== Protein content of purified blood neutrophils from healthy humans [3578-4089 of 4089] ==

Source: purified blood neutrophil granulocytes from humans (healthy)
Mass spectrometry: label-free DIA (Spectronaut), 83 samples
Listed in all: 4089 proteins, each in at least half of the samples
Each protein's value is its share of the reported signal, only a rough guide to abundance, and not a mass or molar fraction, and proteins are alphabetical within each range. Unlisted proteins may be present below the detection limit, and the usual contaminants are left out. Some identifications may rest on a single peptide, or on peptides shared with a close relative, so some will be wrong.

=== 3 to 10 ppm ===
AAAS [Q9NRG9]; ABCB7 [O75027]; ABHD11 [Q8NFV4]; ABHD12 [Q8N2K0]; ABRAXAS2 [Q15018]; ACIN1 [Q9UKV3]; ACSF3 [Q4G176]; AKAP17A [Q02040]; ANKS1A [Q92625]; AP4B1 [Q9Y6B7]; APP [P05067]; ARFGAP3 [Q9NP61]; ARID1A [O14497]; ARID3B [Q8IVW6]; ARPP19 [P56211]; ATP9A [O75110]; BACH1 [O14867]; BAZ1A [Q9NRL2]; BCR [P11274]; BIRC6 [Q9NR09].
C4A [P0C0L4]; CAPN2 [P17655]; CARD9 [Q9H257]; CD74 [P04233]; CDC42SE1 [Q9NRR8]; CDKN2D [P55273]; CLEC4A [Q9UMR7]; CNOT11 [Q9UKZ1]; CNOT3 [O75175]; CRACR2A [Q9BSW2]; CSF2RA [P15509]; CSNK1G2 [P78368]; DENND3 [A2RUS2]; DGLUCY [Q7Z3D6]; DHRS1 [Q96LJ7]; DHX16 [O60231]; DHX38 [Q92620]; DIP2A [Q14689]; DNAAF9 [Q5TEA3]; DNAJC1 [Q96KC8].
DPM3 [Q9P2X0]; DPY19L3 [Q6ZPD9]; DTNBP1 [Q96EV8]; DUSP3 [P51452]; DUT [P33316]; E2F3 [O00716]; EED [O75530]; EFR3A [Q14156]; ELOVL1 [Q9BW60]; EMC3 [Q9P0I2]; EXOC4 [Q96A65]; EXOSC4 [Q9NPD3]; FAAH2 [Q6GMR7]; GALNT1 [Q10472]; GALNT2 [Q10471]; GAS7 [O60861]; GHDC [Q8N2G8]; GIT1 [Q9Y2X7]; GNL1 [P36915]; GSK3B [P49841].
GTF2E1 [P29083]; HACD3 [Q9P035]; HBS1L [Q9Y450]; HINT2 [Q9BX68]; HMSD [A8MTL9]; HPF1 [Q9NWY4]; HTATSF1 [O43719]; IDH3G [P51553]; IFIT5 [Q13325]; IGKV3-20 [P01619]; INPP5K [Q9BT40]; INTS1 [Q8N201]; INTS10 [Q9NVR2]; INTS14 [Q96SY0]; INTS4 [Q96HW7]; ITCH [Q96J02]; IVNS1ABP [Q9Y6Y0]; KDM1A [O60341]; KIF13A [Q9H1H9]; LAT2 [Q9GZY6].
LIMK2 [P53671]; LRPPRC [P42704]; LRRC14 [Q15048]; LY75 [O60449]; MACF1 [Q9UPN3]; MAFG [O15525]; MAPK6 [Q16659]; MBD4 [O95243]; MDC1 [Q14676]; MFN2 [O95140]; MORF4L1 [Q9UBU8]; MRPL44 [Q9H9J2]; MT-ATP8 [P03928]; MT-ND2 [P03891]; MTREX [P42285]; NCAPD2 [Q15021]; NCAPG [Q9BPX3]; NHSL2 [Q5HYW2]; NOP9 [Q86U38]; NSUN5 [Q96P11].
NUDC [Q9Y266]; NUDT19 [A8MXV4]; NUP214 [P35658]; NUP35 [Q8NFH5]; OAT [P04181]; OPLAH [O14841]; ORMDL3 [Q8N138]; OS9 [Q13438]; PEX14 [O75381]; PGLYRP2 [Q96PD5]; PHACTR4 [Q8IZ21]; PHYKPL [Q8IUZ5]; PIK3C3 [Q8NEB9]; PIK3R5 [Q8WYR1]; PITRM1 [Q5JRX3]; PLRG1 [O43660]; POFUT1 [Q9H488]; POGLUT3 [Q7Z4H8]; PPP1R10 [Q96QC0]; PPP1R2 [P41236].
PPP1R21 [Q6ZMI0]; PPP1R8 [Q12972]; PRCC [Q92733]; PRMT1 [Q99873]; PSMB5 [P28074]; PTPMT1 [Q8WUK0]; PTRH2 [Q9Y3E5]; PUDP [Q08623]; Putative uncharacterized protein FLJ45256 (Q6ZSR6); RABGGTB [P53611]; RALGPS2 [Q86X27]; RBBP7 [Q16576]; RDH11 [Q8TC12]; RFC1 [P35251]; RFC4 [P35249]; RIPK3 [Q9Y572]; RMC1 [Q96DM3]; RNF170 [Q96K19]; RTF1 [Q92541]; S1PR4 [O95977].
SCARB2 [Q14108]; SCYL3 [Q8IZE3]; SDE2 [Q6IQ49]; SDR39U1 [Q9NRG7]; SEC23B [Q15437]; SERBP1 [Q8NC51]; SLC25A1 [P53007]; SLC25A12 [O75746]; SLC4A2 [P04920]; SMAD4 [Q13485]; SPG11 [Q96JI7]; SRSF4 [Q08170]; STARD3 [Q14849]; STK39 [Q9UEW8]; STRN3 [Q13033]; SUPT16H [Q9Y5B9]; SUZ12 [Q15022]; SYAP1 [Q96A49]; TACC1 [O75410]; TBC1D24 [Q9ULP9].
TCOF1 [Q13428]; TECPR2 [O15040]; THOC6 [Q86W42]; TLE3 [Q04726]; TMEM214 [Q6NUQ4]; TOR1AIP2 [Q8NFQ8]; TOR1B [O14657]; TRAM1 [Q15629]; TRAPPC14 [Q8WVR3]; TREM1 [Q9NP99]; TRIOBP [Q9H2D6]; TRMT2A [Q8IZ69]; TSC2 [P49815]; UBAP1 [Q9NZ09]; UBE2O [Q9C0C9]; UBL3 [O95164]; UGCG [Q16739]; VPS51 [Q9UID3]; VPS53 [Q5VIR6]; YTHDF3 [Q7Z739].
ZBTB7B [O15156]; ZC3HAV1 [Q7Z2W4]; ZMIZ2/ZMIZ1 [Q8NF64]; ZNF22 [P17026]; ZNF638 [Q14966]; ZNF787 [Q6DD87].

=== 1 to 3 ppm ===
ABCA7 [Q8IZY2]; ACACA [Q13085]; ACAD10 [Q6JQN1]; ADO [Q96SZ5]; ALG1 [Q9BT22]; ANKRD27 [Q96NW4]; ANO6 [Q4KMQ2]; APOL2 [Q9BQE5]; AQR [O60306]; ARL6IP6 [Q8N6S5]; ATG4B [Q9Y4P1]; ATRX [P46100]; ATXN2L [Q8WWM7]; B3GNT2 [Q9NY97]; BAZ1B [Q9UIG0]; BCCIP [Q9P287]; BDP1 [A6H8Y1]; BLOC1S2 [Q6QNY1].
BLOC1S4 [Q9NUP1]; BNIP1 [Q12981]; BOD1L1 [Q8NFC6]; BRD1 [O95696]; BRD3 [Q15059]; C17orf75 [Q9HAS0]; C18orf32 [Q8TCD1]; C1orf167 [Q5SNV9]; CARD19 [Q96LW7]; CCDC122 [Q5T0U0]; CCDC28A [Q8IWP9]; CCDC47 [Q96A33]; CCDC9 [Q9Y3X0]; CCNDBP1 [O95273]; CD2AP [Q9Y5K6]; CD302 [Q8IX05]; CDK2AP1/CDK2AP2 [O14519]; CENPB [P07199].
CENPC [Q03188]; CENPV [Q7Z7K6]; CHD1 [O14646]; CHD2 [O14647]; CHERP [Q8IWX8]; CHMP7 [Q8WUX9]; CISD1 [Q9NZ45]; CLP1 [Q92989]; CMTR1 [Q8N1G2]; CNBP [P62633]; CNNM3 [Q8NE01]; COG1 [Q8WTW3]; COG3 [Q96JB2]; COG8 [Q96MW5]; COIL [P38432]; CPVL [Q9H3G5]; CSNK1G3 [Q9Y6M4]; CWC15 [Q9P013].
DAPK1 [P53355]; DCAF7 [P61962]; DCP1A [Q9NPI6]; DFFA [O00273]; DHODH [Q02127]; DNAH9 [Q9NYC9]; DNAJB14 [Q8TBM8]; DNAJC10 [Q8IXB1]; DPAGT1 [Q9H3H5]; DSTYK [Q6XUX3]; DTD2 [Q96FN9]; EDC3 [Q96F86]; EEA1 [Q15075]; EHBP1L1 [Q8N3D4]; EIF2B4 [Q9UI10]; ELF1 [P32519]; ELOF1 [P60002]; EMC2 [Q15006].
EMC4 [Q5J8M3]; ENOSF1 [Q7L5Y1]; EP400 [Q96L91]; EPG5 [Q9HCE0]; EXOSC1 [Q9Y3B2]; EXOSC2 [Q13868]; FBXO6 [Q9NRD1]; FCHO2 [Q0JRZ9]; FGFR1OP2 [Q9NVK5]; FHOD1 [Q9Y613]; FMR1 [Q06787]; FXR1 [P51114]; G3BP2 [Q9UN86]; GATAD2B [Q8WXI9]; GC [P02774]; GNA14 [O95837]; GPR89A/GPR89B [B7ZAQ6]; GRAMD1A [Q96CP6].
GRAMD2A [Q8IUY3]; GSTZ1 [O43708]; GTF2F2 [P13984]; GTF3C4 [Q9UKN8]; GXYLT1 [Q4G148]; HDAC2 [Q92769]; HDAC4 [P56524]; HECTD1 [Q9ULT8]; HELZ2 [Q9BYK8]; HERC3 [Q15034]; HPX [P02790]; HSPA14 [Q0VDF9]; HTT [P42858]; INTS7 [Q9NVH2]; ITIH4 [Q14624]; ITSN1 [Q15811]; JAK2 [O60674]; JAM3 [Q9BX67].
KAT2B [Q92831]; KAT7 [O95251]; KCMF1 [Q9P0J7]; KDM5A [P29375]; KMT2D [O14686]; KPNA1 [P52294]; KYAT3 [Q6YP21]; L2HGDH [Q9H9P8]; LANCL2 [Q9NS86]; LEMD2 [Q8NC56]; LILRB3 [O75022]; LRPAP1 [P30533]; LRSAM1 [Q6UWE0]; LUC7L [Q9NQ29]; LY96 [Q9Y6Y9]; LZTFL1 [Q9NQ48]; MALT1 [Q9UDY8]; MAN2B2 [Q9Y2E5].
MAU2 [Q9Y6X3]; MBD1 [Q9UIS9]; MCM3 [P25205]; MCMBP [Q9BTE3]; MED14 [O60244]; MED23 [Q9ULK4]; MED4 [Q9NPJ6]; MEGF9 [Q9H1U4]; MEN1 [O00255]; MEPCE [Q7L2J0]; METTL25B [Q96FB5]; MFAP1 [P55081]; MGAM2 [Q2M2H8]; MIOS [Q9NXC5]; MNAT1 [P51948]; MPHOSPH8 [Q99549]; MRPS34 [P82930]; MRPS5 [P82675].
MSH2 [P43246]; MSH3 [P20585]; MYOM1 [P52179]; NAA50 [Q9GZZ1]; NAGLU [P54802]; NCAPH [Q15003]; NCOA7 [Q8NI08]; NDUFA7 [O95182]; NEDD9 [Q14511]; NFKB2 [Q00653]; NFXL1 [Q6ZNB6]; NIPSNAP1 [Q9BPW8]; NOSIP [Q9Y314]; NOTCH1 [P46531]; NOTCH2 [Q04721]; NTPCR [Q9BSD7]; NUBP1 [P53384]; NUDT18 [Q6ZVK8].
ORC4 [O43929]; OXCT1 [P55809]; P0C7X5; PANK4 [Q9NVE7]; PDP1 [Q9P0J1]; PHIP [Q8WWQ0]; PIP4K2C [Q8TBX8]; PLD3 [Q8IV08]; PLK2 [Q9NYY3]; PLXDC2 [Q6UX71]; PM20D2 [Q8IYS1]; POC1B [Q8TC44]; PPAT [Q06203]; PPCDC [Q96CD2]; PPIF [P30405]; PPP1R11 [O60927]; PRKD3 [O94806]; PRMT2 [P55345].
PRRC2C [Q9Y520]; PRX [Q9BXM0]; PRXL2A [Q9BRX8]; PSPH [P78330]; PTER [Q96BW5]; PTMS [P20962]; PXMP2 [Q9NR77]; RABEP1 [Q15276]; RABGAP1L [B7ZAP0]; RALBP1 [Q15311]; RBM22 [Q9NW64]; RBM26 [Q5T8P6]; RBM27 [Q9P2N5]; RBM47 [A0AV96]; RCL1 [Q9Y2P8]; RFC2 [P35250]; RFX1 [P22670]; RILPL2 [Q969X0].
RMND1 [Q9NWS8]; ROGDI [Q9GZN7]; RPL36AL [Q969Q0]; RPL37A [P61513]; RPP25L [Q8N5L8]; RPS27 [P42677]; RPS6KB1 [P23443]; RRBP1 [Q9P2E9]; RRP12 [Q5JTH9]; RSBN1 [Q5VWQ0]; RXRB [P28702]; SBDS [Q9Y3A5]; SCAF11 [Q99590]; SCAMP1 [O15126]; SCYL1 [Q96KG9]; SEH1L [Q96EE3]; SERINC3 [Q13530]; SF3B5 [Q9BWJ5].
SHFL [Q9NUL5]; SIRT7 [Q9NRC8]; SLC35F6 [Q8N357]; SLC39A11 [Q8N1S5]; SLC9A6 [Q92581]; SLMAP [Q14BN4]; SMC4 [Q9NTJ3]; SNX11 [Q9Y5W9]; SP1 [P08047]; SPAG9 [O60271]; SPNS3 [Q6ZMD2]; SRCAP [Q6ZRS2]; SRP19 [P09132]; STARD5 [Q9NSY2]; STEAP3 [Q658P3]; SUGP2 [Q8IX01]; SUMF2 [Q8NBJ7]; TAF4 [O00268].
TAF5 [Q15542]; TARM1 [B6A8C7]; TASOR [Q9UK61]; TBC1D8 [O95759]; TEX10 [Q9NXF1]; TFDP1 [Q14186]; TFEB [P19484]; TGOLN2 [O43493]; THSD1 [Q9NS62]; TLK1 [Q9UKI8]; TMEM106B [Q9NUM4]; TMEM14C [Q9P0S9]; TMEM68 [Q96MH6]; TNFRSF1A [P19438]; TNFSF13B [Q9Y275]; TNPO2 [O14787]; TPD52 [P55327]; TRAF6 [Q9Y4K3].
TRAFD1 [O14545]; TRIM26 [Q12899]; TRIM33 [Q9UPN9]; TRMT6 [Q9UJA5]; TRPM2 [O94759]; TSFM [P43897]; TTC17 [Q96AE7]; TTC3 [P53804]; TTC7B [Q86TV6]; TUBB1 [Q9H4B7]; TXNDC16 [Q9P2K2]; UGDH [O60701]; UPF3B [Q9BZI7]; USP10 [Q14694]; USP25 [Q9UHP3]; USP3 [Q9Y6I4]; USP32 [Q8NFA0]; USP35 [Q9P2H5].
USP8 [P40818]; VIRMA [Q69YN4]; VMA22 [Q96NT0]; VPS13A [Q96RL7]; VPS50 [Q96JG6]; VPS54 [Q9P1Q0]; VSTM1 [Q6UX27]; WDR81 [Q562E7]; WDR91 [A4D1P6]; WIPI1 [Q5MNZ9]; XPO4 [Q9C0E2]; XPO5 [Q9HAV4]; YIPF5 [Q969M3]; YIPF6 [Q96EC8]; ZC3H13 [Q5T200]; ZFYVE26 [Q68DK2]; ZMAT2 [Q96NC0]; ZYG11B [Q9C0D3].

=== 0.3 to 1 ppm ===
ABCF2 [Q9UG63]; AHNAK [Q09666]; ANAPC4 [Q9UJX5]; ATL2 [Q8NHH9]; CEP120 [Q8N960]; DCST2 [Q5T1A1]; DDX60L [Q5H9U9]; ERGIC3 [Q9Y282]; EVL [Q9UI08]; GAPT [Q8N292]; GIGYF2 [Q6Y7W6]; GTF3C5 [Q9Y5Q8].
HEATR6 [Q6AI08]; LEPROT [O15243]; MCCC2 [Q9HCC0]; MRPL47 [Q9HD33]; MTMR12 [Q9C0I1]; NHEJ1 [Q9H9Q4]; PMPCA [Q10713]; PMPCB [O75439]; PPWD1 [Q96BP3]; RBM10 [P98175]; RRM1 [P23921]; SEL1L [Q9UBV2].
SERF2 [P84101]; SF3B4 [Q15427]; SLC33A1 [O00400]; TBL2 [Q9Y4P3]; TMED3 [Q9Y3Q3]; TMEM160 [Q9NX00]; TMX2 [Q9Y320]; TNFAIP6 [P98066]; WAPL [Q7Z5K2]; ZC3HC1 [Q86WB0]; ZNF281 [Q9Y2X9]; ZNFX1 [Q9P2E3].
ZSWIM8 [A7E2V4].

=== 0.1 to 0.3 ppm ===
USP48 [Q86UV5].